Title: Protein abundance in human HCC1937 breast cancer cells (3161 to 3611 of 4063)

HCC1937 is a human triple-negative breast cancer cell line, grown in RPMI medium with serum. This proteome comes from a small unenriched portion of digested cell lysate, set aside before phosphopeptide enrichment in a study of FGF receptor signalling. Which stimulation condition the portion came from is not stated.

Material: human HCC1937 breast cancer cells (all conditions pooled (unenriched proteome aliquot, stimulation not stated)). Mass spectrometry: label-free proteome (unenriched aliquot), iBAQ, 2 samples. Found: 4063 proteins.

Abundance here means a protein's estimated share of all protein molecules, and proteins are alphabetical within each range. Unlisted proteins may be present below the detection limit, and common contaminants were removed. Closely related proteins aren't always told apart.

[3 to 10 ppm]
  AARS2 Alanine--tRNA ligase, mitochondrial
  ABCC3 ATP-binding cassette sub-family C member 3
  ABLIM1 Actin-binding LIM protein 1
  ACBD5 Acyl-CoA-binding domain-containing protein 5
  ACIN1 Apoptotic chromatin condensation inducer in the nucleus
  ADCK5 Uncharacterized aarF domain-containing protein kinase 5
  AFDN Afadin
  AGPAT5 1-acyl-sn-glycerol-3-phosphate acyltransferase epsilon
  AKT1S1 Proline-rich AKT1 substrate 1
  ALDH16A1 Aldehyde dehydrogenase family 16 member A1
  ALG1 Chitobiosyldiphosphodolichol beta-mannosyltransferase
  ALG10B/ALG10 Dol-P-Glc:Glc(2)Man(9)GlcNAc(2)-PP-Dol alpha-1,2-glucosyltransferase
  AMFR E3 ubiquitin-protein ligase AMFR
  ANK3 Ankyrin-3
  ANKFY1 Rabankyrin-5
  ANKLE2 Ankyrin repeat and LEM domain-containing protein 2
  ANKS1A Ankyrin repeat and SAM domain-containing protein 1A
  AP1G2 AP-1 complex subunit gamma-like 2
  APPL1 DCC-interacting protein 13-alpha
  APPL2 DCC-interacting protein 13-beta
  AQR RNA helicase aquarius
  ARFGEF1 Brefeldin A-inhibited guanine nucleotide-exchange protein 1
  ARHGAP5 Rho GTPase-activating protein 5
  ARHGEF26 Rho guanine nucleotide exchange factor 26
  ARL6IP4 ADP-ribosylation factor-like protein 6-interacting protein 4
  ARMC6 Armadillo repeat-containing protein 6
  ASRGL1 Isoaspartyl peptidase/L-asparaginase
  ATF7IP Activating transcription factor 7-interacting protein 1
  ATXN2 Ataxin-2
  AVL9 Late secretory pathway protein AVL9 homolog
  AZGP1 Zinc-alpha-2-glycoprotein
  B4GALT7 Beta-1,4-galactosyltransferase 7
  BCAR1 Breast cancer anti-estrogen resistance protein 1
  BCS1L Mitochondrial chaperone BCS1
  BIRC6 Dual E2 ubiquitin-conjugating enzyme/E3 ubiquitin-protein ligase BIRC6
  BORCS5 BLOC-1-related complex subunit 5
  BPIFB1 BPI fold-containing family B member 1
  BRAP BRCA1-associated protein
  BRD4 Bromodomain-containing protein 4
  BSDC1 BSD domain-containing protein 1
  C17orf75 Protein Njmu-R1
  CAMK2D Calcium/calmodulin-dependent protein kinase type II subunit delta
  CARMIL2 Capping protein, Arp2/3 and myosin-I linker protein 2
  CCDC97 Coiled-coil domain-containing protein 97
  CCDC9B Coiled-coil domain-containing protein 9B
  CD14 Monocyte differentiation antigen CD14
  CD276 CD276 antigen
  CDC34 Ubiquitin-conjugating enzyme E2 R1
  CDC42EP4 Cdc42 effector protein 4
  CDK16 Cyclin-dependent kinase 16
  CDKN2AIPNL CDKN2AIP N-terminal-like protein
  CEACAM1 Cell adhesion molecule CEACAM1
  CERS6 Ceramide synthase 6
  CERT1 Ceramide transfer protein
  CHD1L Chromodomain-helicase-DNA-binding protein 1-like
  CHD2 Chromodomain-helicase-DNA-binding protein 2
  CHD7 Chromodomain-helicase-DNA-binding protein 7
  CIAO3 Cytosolic iron-sulfur assembly component 3
  CLASP2 CLIP-associating protein 2
  CLDN1 Claudin-1
  CLN6 Ceroid-lipofuscinosis neuronal protein 6
  CNKSR1 Connector enhancer of kinase suppressor of ras 1
  CNNM4 Metal transporter CNNM4
  COG1 Conserved oligomeric Golgi complex subunit 1
  COG5 Conserved oligomeric Golgi complex subunit 5
  CRBN Protein cereblon
  CRNKL1 Crooked neck-like protein 1
  CSF1 Macrophage colony-stimulating factor 1
  CSTF2 Cleavage stimulation factor subunit 2
  CTR9 RNA polymerase-associated protein CTR9 homolog
  CWC27 Spliceosome-associated protein CWC27 homolog
  DAG1 Dystroglycan 1
  DBR1 Lariat debranching enzyme
  DCAF1 DDB1- and CUL4-associated factor 1
  DDAH2 Putative hydrolase DDAH2
  DDHD1 Phospholipase DDHD1
  DDR1 Epithelial discoidin domain-containing receptor 1
  DDX18 ATP-dependent RNA helicase DDX18
  DDX21 Nucleolar RNA helicase 2
  DDX24 ATP-dependent RNA helicase DDX24
  DDX41 Probable ATP-dependent RNA helicase DDX41
  DDX47 Probable ATP-dependent RNA helicase DDX47
  DENND4C DENN domain-containing protein 4C
  DGKA Diacylglycerol kinase alpha
  DHRS7B Dehydrogenase/reductase SDR family member 7B
  DIP2A Disco-interacting protein 2 homolog A
  DIP2B Disco-interacting protein 2 homolog B
  DLG3 Disks large homolog 3
  DNAJC21 DnaJ homolog subfamily C member 21
  DNMBP Dynamin-binding protein
  DOLPP1 Dolichyldiphosphatase 1
  DPP9 Dipeptidyl peptidase 9
  DPYD Dihydropyrimidine dehydrogenase [NADP(+)]
  DSCC1 Sister chromatid cohesion protein DCC1
  DUSP22 Dual specificity protein phosphatase 22
  EDEM3 ER degradation-enhancing alpha-mannosidase-like protein 3
  EIPR1 EARP and GARP complex-interacting protein 1
  ELMOD2 ELMO domain-containing protein 2
  ENDOD1 Endonuclease domain-containing 1 protein
  EPB41 Protein 4.1
  EPB41L2 Band 4.1-like protein 2
  EPM2AIP1 EPM2A-interacting protein 1
  ERCC5 DNA excision repair protein ERCC-5
  EVPL Envoplakin
  EXOSC2 Exosome complex component RRP4
  FADD FAS-associated death domain protein
  FAM20B Glycosaminoglycan xylosylkinase
  FAM234A Protein FAM234A
  FAM98C Protein FAM98C
  FAS Tumor necrosis factor receptor superfamily member 6
  FBXO3 F-box only protein 3
  FBXO4 F-box only protein 4
  FDFT1 Squalene synthase
  FEZ2 Fasciculation and elongation protein zeta-2
  FHOD1 FH1/FH2 domain-containing protein 1
  FKBP14 Peptidyl-prolyl cis-trans isomerase FKBP14
  FLOT1 Flotillin-1
  FLOT2 Flotillin-2
  FOXK2 Forkhead box protein K2
  FUCA2 Plasma alpha-L-fucosidase
  FXR2 RNA-binding protein FXR2
  GAN Gigaxonin
  GATB Glutamyl-tRNA(Gln) amidotransferase subunit B, mitochondrial
  GBP1 Guanylate-binding protein 1
  GEMIN4 Gem-associated protein 4
  GHDC GH3 domain-containing protein
  GIGYF2 GRB10-interacting GYF protein 2
  GIT2 ARF GTPase-activating protein GIT2
  GLDC Glycine dehydrogenase (decarboxylating), mitochondrial
  GLYATL2 Glycine N-acyltransferase-like protein 2
  GNAI2 Guanine nucleotide-binding protein G(i) subunit alpha-2
  GNL3 Guanine nucleotide-binding protein-like 3
  GOLGA1 Golgin subfamily A member 1
  GOLGA5 Golgin subfamily A member 5
  GOPC Golgi-associated PDZ and coiled-coil motif-containing protein
  GORASP2 Golgi reassembly-stacking protein 2
  GPSM2 G-protein-signaling modulator 2
  GTF2E1 General transcription factor IIE subunit 1
  GTF3C4 General transcription factor 3C polypeptide 4
  H2AZ2/H2AZ1 Histone H2A.V
  H6PD GDH/6PGL endoplasmic bifunctional protein
  HDAC7 Histone deacetylase 7
  HECTD4 Probable E3 ubiquitin-protein ligase HECTD4
  HIP1 Huntingtin-interacting protein 1
  HNRNPLL Heterogeneous nuclear ribonucleoprotein L-like
  HP1BP3 Heterochromatin protein 1-binding protein 3
  HSDL1 Inactive hydroxysteroid dehydrogenase-like protein 1
  HSPE1-MOB4 10 kDa heat shock protein, mitochondrial
  IDH3G Isocitrate dehydrogenase [NAD] subunit gamma, mitochondrial
  IFIT3 Interferon-induced protein with tetratricopeptide repeats 3
  IGF2R Cation-independent mannose-6-phosphate receptor
  IL1A Interleukin-1 alpha
  ILKAP Integrin-linked kinase-associated serine/threonine phosphatase 2C
  INPPL1 Phosphatidylinositol 3,4,5-trisphosphate 5-phosphatase 2
  INTS13 Integrator complex subunit 13
  INTS3 Integrator complex subunit 3
  IRF2BPL Probable E3 ubiquitin-protein ligase IRF2BPL
  IRGQ Immunity-related GTPase family Q protein
  ISCA2 Iron-sulfur cluster assembly 2 homolog, mitochondrial
  ISG20 Interferon-stimulated gene 20 kDa protein
  KCTD15 BTB/POZ domain-containing protein KCTD15
  KDM3B Lysine-specific demethylase 3B
  KIF21A Kinesin-like protein KIF21A
  KIF4A Chromosome-associated kinesin KIF4A
  LARP4 La-related protein 4
  LARP4B La-related protein 4B
  LDAH Lipid droplet-associated hydrolase
  LGALS8 Galectin-8
  LONP2 Lon protease homolog 2, peroxisomal
  LRCH3 DISP complex protein LRCH3
  LRRC41 Leucine-rich repeat-containing protein 41
  MAIP1 m-AAA protease-interacting protein 1, mitochondrial
  MAP7D3 MAP7 domain-containing protein 3
  MAPKAPK3 MAP kinase-activated protein kinase 3
  MARK2 Serine/threonine-protein kinase MARK2
  MBIP MAP3K12-binding inhibitory protein 1
  MED17 Mediator of RNA polymerase II transcription subunit 17
  MED23 Mediator of RNA polymerase II transcription subunit 23
  MED27 Mediator of RNA polymerase II transcription subunit 27
  METTL26 Methyltransferase-like 26
  MKI67 Proliferation marker protein Ki-67
  MMS19 MMS19 nucleotide excision repair protein homolog
  MOSPD2 Motile sperm domain-containing protein 2
  MRPL10 Large ribosomal subunit protein uL10m
  MRPL40 Large ribosomal subunit protein mL40
  MRPS5 Small ribosomal subunit protein uS5m
  MRPS6 Small ribosomal subunit protein bS6m
  MSTO1 Protein misato homolog 1
  MTIF2 Translation initiation factor IF-2, mitochondrial
  MTOR Serine/threonine-protein kinase mTOR
  MTX1 Metaxin-1
  MVK Mevalonate kinase
  MYD88 Myeloid differentiation primary response protein MyD88
  MYO5C Unconventional myosin-Vc
  NAT1 Arylamine N-acetyltransferase 1
  NAT10 RNA cytidine acetyltransferase
  NBAS NBAS subunit of NRZ tethering complex
  NDC80 Kinetochore protein NDC80 homolog
  NDUFAF7 Protein arginine methyltransferase NDUFAF7, mitochondrial
  NECTIN2 Nectin-2
  NF1 Neurofibromin
  NFYA Nuclear transcription factor Y subunit alpha
  NISCH Nischarin
  NLE1 Notchless protein homolog 1
  NLRP2 NACHT, LRR and PYD domains-containing protein 2
  NOL9 Polynucleotide 5'-hydroxyl-kinase NOL9
  NOP2 28S rRNA (cytosine(4447)-C(5))-methyltransferase
  NOP56 Nucleolar protein 56
  NQO2 Ribosyldihydronicotinamide dehydrogenase [quinone]
  NRBF2 Nuclear receptor-binding factor 2
  NT5DC2 5'-nucleotidase domain-containing protein 2
  NUB1 NEDD8 ultimate buster 1
  NUBPL Iron-sulfur cluster transfer protein NUBPL
  NUMBL Numb-like protein
  NUP107 Nuclear pore complex protein Nup107
  NUP88 Nuclear pore complex protein Nup88
  NXF1 Nuclear RNA export factor 1
  OCLN Occludin
  ORC5 Origin recognition complex subunit 5
  OSBPL3 Oxysterol-binding protein-related protein 3
  PADI2 Protein-arginine deiminase type-2
  PAK4 Serine/threonine-protein kinase PAK 4
  PALS1 Protein PALS1
  PANK4 4'-phosphopantetheine phosphatase
  PARP14 Protein mono-ADP-ribosyltransferase PARP14
  PARP9 Protein mono-ADP-ribosyltransferase PARP9
  PATL1 Protein PAT1 homolog 1
  PCMTD1 Protein-L-isoaspartate O-methyltransferase domain-containing protein 1
  PFAS Phosphoribosylformylglycinamidine synthase
  PLCG1 1-phosphatidylinositol 4,5-bisphosphate phosphodiesterase gamma-1
  PLXNA1 Plexin-A1
  PMS2 Mismatch repair endonuclease PMS2
  POLD3 DNA polymerase delta subunit 3
  POP1 Ribonucleases P/MRP protein subunit POP1
  POU2F1/POU2F3 POU domain, class 2, transcription factor 1
  PPFIA1 Liprin-alpha-1
  PPFIBP1 Liprin-beta-1
  PPP2R5A Serine/threonine-protein phosphatase 2A 56 kDa regulatory subunit alpha isoform
  PPP6R1 Serine/threonine-protein phosphatase 6 regulatory subunit 1
  PREX1 Phosphatidylinositol 3,4,5-trisphosphate-dependent Rac exchanger 1 protein
  PRPF3 U4/U6 small nuclear ribonucleoprotein Prp3
  PTDSS2 Phosphatidylserine synthase 2
  PTPN2 Tyrosine-protein phosphatase non-receptor type 2
  QSOX2 Sulfhydryl oxidase 2
  RAB22A Ras-related protein Rab-22A
  RAB35 Ras-related protein Rab-35
  RAB3IP Rab-3A-interacting protein
  RAB4A Ras-related protein Rab-4A
  RACGAP1 Rac GTPase-activating protein 1
  RALGPS2 Ras-specific guanine nucleotide-releasing factor RalGPS2
  RANBP2 E3 SUMO-protein ligase RanBP2
  RAPGEF2 Rap guanine nucleotide exchange factor 2
  RBFOX1 RNA binding protein fox-1 homolog
  RBIS Ribosomal biogenesis factor
  RBM12B RNA-binding protein 12B
  RBMS2 RNA-binding motif, single-stranded-interacting protein 2
  RBMXL1 RNA binding motif protein, X-linked-like-1
  RDH14 Retinol dehydrogenase 14
  REEP3 Receptor expression-enhancing protein 3
  RHOT2 Mitochondrial Rho GTPase 2
  RICTOR Rapamycin-insensitive companion of mTOR
  RPAP1 RNA polymerase II-associated protein 1
  RPIA Ribose-5-phosphate isomerase
  RPS6KA4 Ribosomal protein S6 kinase alpha-4
  RPUSD2 Pseudouridylate synthase RPUSD2
  RRAGC/RRAGD Ras-related GTP-binding protein C
  RRP15 RRP15-like protein
  RSRC2 Arginine/serine-rich coiled-coil protein 2
  RTF1 RNA polymerase-associated protein RTF1 homolog
  RUNDC1 RUN domain-containing protein 1
  SAAL1 Protein SAAL1
  SART1 U4/U6.U5 tri-snRNP-associated protein 1
  SBNO1 Protein strawberry notch homolog 1
  SCAMP2 Secretory carrier-associated membrane protein 2
  SCN4A Sodium channel protein type 4 subunit alpha
  SDF2L1 Stromal cell-derived factor 2-like protein 1
  SELENOS Selenoprotein S
  SFXN3 Sideroflexin-3
  SH3KBP1 SH3 domain-containing kinase-binding protein 1
  SIAE Sialate O-acetylesterase
  SLC12A4 Solute carrier family 12 member 4
  SLC30A1 Proton-coupled zinc antiporter SLC30A1
  SLC9A1 Sodium/hydrogen exchanger 1
  SLMAP Sarcolemmal membrane-associated protein
  SMARCAD1 SWI/SNF-related matrix-associated actin-dependent regulator of chromatin subfamily A containing DEAD/H box 1
  SMARCD2 SWI/SNF-related matrix-associated actin-dependent regulator of chromatin subfamily D member 2
  SMCHD1 Structural maintenance of chromosomes flexible hinge domain-containing protein 1
  SNW1 SNW domain-containing protein 1
  SPARC SPARC
  SPTBN2 Spectrin beta chain, non-erythrocytic 2
  SPTLC2 Serine palmitoyltransferase 2
  SRC Proto-oncogene tyrosine-protein kinase Src
  SRGAP2/SRGAP2B SLIT-ROBO Rho GTPase-activating protein 2
  SRPK2 SRSF protein kinase 2
  SRRM2 Serine/arginine repetitive matrix protein 2
  ST3GAL1 CMP-N-acetylneuraminate-beta-galactosamide-alpha-2,3-sialyltransferase 1
  STAP2 Signal-transducing adaptor protein 2
  STAU2 Double-stranded RNA-binding protein Staufen homolog 2
  STEAP4 Metalloreductase STEAP4
  STRBP Spermatid perinuclear RNA-binding protein
  SUPV3L1 ATP-dependent RNA helicase SUPV3L1, mitochondrial
  SURF6 Surfeit locus protein 6
  SYTL2 Synaptotagmin-like protein 2
  TCEA3 Transcription elongation factor A protein 3
  TCEAL4/TCEAL2 Transcription elongation factor A protein-like 4
  TES Testin
  THOC6 THO complex subunit 6
  TJP1 Tight junction protein 1
  TMLHE Trimethyllysine dioxygenase, mitochondrial
  TMX2 Thioredoxin-related transmembrane protein 2
  TMX3 Protein disulfide-isomerase TMX3
  TNPO3 Transportin-3
  TNS3 Tensin-3
  TOE1 Target of EGR1 protein 1
  TRAFD1 TRAF-type zinc finger domain-containing protein 1
  TRIM26 Tripartite motif-containing protein 26
  TRMT1 tRNA (guanine(26)-N(2))-dimethyltransferase
  TTC4 Tetratricopeptide repeat protein 4
  TUBA1C Tubulin alpha-1C chain
  TUBGCP3 Gamma-tubulin complex component 3
  TYMP Thymidine phosphorylase
  TYMS Thymidylate synthase
  UBA7 Ubiquitin-like modifier-activating enzyme 7
  UBAP2 Ubiquitin-associated protein 2
  UBIAD1 UbiA prenyltransferase domain-containing protein 1
  UGT1A6 UDP-glucuronosyltransferase 1A6
  UQCC2 Ubiquinol-cytochrome c reductase complex assembly factor 2
  USE1 Vesicle transport protein USE1
  USP24 Ubiquitin carboxyl-terminal hydrolase 24
  UTP4 U3 small nucleolar RNA-associated protein 4 homolog
  VAC14 Protein VAC14 homolog
  VCPIP1 Deubiquitinating protein VCPIP1
  VGLL4 Transcription cofactor vestigial-like protein 4
  VIPAS39 Spermatogenesis-defective protein 39 homolog
  VPS11 Vacuolar protein sorting-associated protein 11 homolog
  VPS13C Intermembrane lipid transfer protein VPS13C
  VPS18 Vacuolar protein sorting-associated protein 18 homolog
  VPS39 Vam6/Vps39-like protein
  WAC WW domain-containing adapter protein with coiled-coil
  WASF2 Actin-binding protein WASF2
  WASHC4 WASH complex subunit 4
  WASL Actin nucleation-promoting factor WASL
  WDR48 WD repeat-containing protein 48
  WFS1 Wolframin
  WIPI2 WD repeat domain phosphoinositide-interacting protein 2
  WWC3 Protein WWC3
  XAB2 Pre-mRNA-splicing factor SYF1
  XIAP E3 ubiquitin-protein ligase XIAP
  XRCC1 DNA repair protein XRCC1
  XRN1 5'-3' exoribonuclease 1
  YTHDC1 YTH domain-containing protein 1
  ZC3H11A Zinc finger CCCH domain-containing protein 11A
  ZFR Zinc finger RNA-binding protein
  ZFYVE19 Abscission/NoCut checkpoint regulator
  ZNF148 Zinc finger protein 148
  ZNF185 Zinc finger protein 185
  ZRANB2 Zinc finger Ran-binding domain-containing protein 2

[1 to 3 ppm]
  AIDA Axin interactor, dorsalization-associated protein
  AKAP10 A-kinase anchor protein 10, mitochondrial
  ALPG/ALPP/ALPI Alkaline phosphatase, germ cell type
  AMPD2 AMP deaminase 2
  ARAF Serine/threonine-protein kinase A-Raf
  ARID4B AT-rich interactive domain-containing protein 4B
  ATG16L1 Autophagy-related protein 16-1
  BPTF Nucleosome-remodeling factor subunit BPTF
  BUD31 Protein BUD31 homolog
  C2orf49 Ashwin
  CCDC93 Coiled-coil domain-containing protein 93
  CETN2 Centrin-2
  CIT Citron Rho-interacting kinase
  CNOT10 CCR4-NOT transcription complex subunit 10
  COIL Coilin
  CTH Cystathionine gamma-lyase
  CTNNA2 Catenin alpha-2
  CYFIP2 Cytoplasmic FMR1-interacting protein 2
  CYP20A1 Cytochrome P450 20A1
  CYP51A1 Lanosterol 14-alpha demethylase
  EPN2 Epsin-2
  ERLEC1 Endoplasmic reticulum lectin 1
  ERLIN1 Erlin-1
  ESRRA/ESRRB Steroid hormone receptor ERR1
  FHL1 Four and a half LIM domains protein 1
  FHL2 Four and a half LIM domains protein 2
  GALNS N-acetylgalactosamine-6-sulfatase
  GGA2 ADP-ribosylation factor-binding protein GGA2
  GLA Alpha-galactosidase A
  HACL1 2-hydroxyacyl-CoA lyase 1
  HOMER3 Homer protein homolog 3
  HSP90AB4P Putative heat shock protein HSP 90-beta 4
  IFIH1 Interferon-induced helicase C domain-containing protein 1
  IGF1R Insulin-like growth factor 1 receptor
  KIAA1217 Sickle tail protein homolog
  MAGED1 Melanoma-associated antigen D1
  MARK3 MAP/microtubule affinity-regulating kinase 3
  MCU Calcium uniporter protein, mitochondrial
  MED1 Mediator of RNA polymerase II transcription subunit 1
  MED24 Mediator of RNA polymerase II transcription subunit 24
  MICALL1 MICAL-like protein 1
  MLH1 DNA mismatch repair protein Mlh1
  MLLT1 Protein ENL
  MOCS2 Molybdopterin synthase catalytic subunit
  MTA1 Metastasis-associated protein MTA1
  NAA30 N-alpha-acetyltransferase 30
  NCKIPSD NCK-interacting protein with SH3 domain
  NFIA Nuclear factor 1 A-type
  NGRN Neugrin
  NHSL3 NHS-like protein 3
  NIFK MKI67 FHA domain-interacting nucleolar phosphoprotein
  NUDCD3 NudC domain-containing protein 3
  OFD1 Centriole and centriolar satellite protein OFD1
  OMA1 Metalloendopeptidase OMA1, mitochondrial
  PALS2 Protein PALS2
  PDLIM4 PDZ and LIM domain protein 4
  PIK3R1 Phosphatidylinositol 3-kinase regulatory subunit alpha
  POFUT2 GDP-fucose protein O-fucosyltransferase 2
  PPP1R21 Protein phosphatase 1 regulatory subunit 21
  PRPF39 Pre-mRNA-processing factor 39
  PTGR3 Prostaglandin reductase 3
  RBSN Rabenosyn-5
  RNASEH2C Ribonuclease H2 subunit C
  RPS6KA5 Ribosomal protein S6 kinase alpha-5
  SAP30BP SAP30-binding protein
  SARS2 Serine--tRNA ligase, mitochondrial
  SEC16A Protein transport protein Sec16A
  SLC39A10 Zinc transporter ZIP10
  SLTM SAFB-like transcription modulator
  SMARCA4 SWI/SNF-related matrix-associated actin-dependent regulator of chromatin subfamily A member 4
  SMARCB1 SWI/SNF-related matrix-associated actin-dependent regulator of chromatin subfamily B member 1
  SON Protein SON
  STAG2 Cohesin subunit SA-2
  SUOX Sulfite oxidase, mitochondrial
  SYNE2 Nesprin-2
  SYNGR2 Synaptogyrin-2
  TACC1 Transforming acidic coiled-coil-containing protein 1
  TCF25 Ribosome quality control complex subunit TCF25
  TDRD12 Putative ATP-dependent RNA helicase TDRD12
  TERF2IP Telomeric repeat-binding factor 2-interacting protein 1
  TLK1 Serine/threonine-protein kinase tousled-like 1
  TOM1L2 TOM1-like protein 2
  TOP2A DNA topoisomerase 2-alpha
  TRIM21 E3 ubiquitin-protein ligase TRIM21
  TRIOBP TRIO and F-actin-binding protein
  TRIP4 Activating signal cointegrator 1
  UBE3A Ubiquitin-protein ligase E3A
  UBR5 E3 ubiquitin-protein ligase UBR5
  USP19 Ubiquitin carboxyl-terminal hydrolase 19
  WASHC5 WASH complex subunit 5
  WDR11 WD repeat-containing protein 11
  WDR36 WD repeat-containing protein 36
  WNK2 Serine/threonine-protein kinase WNK2
  ZNF830 Zinc finger protein 830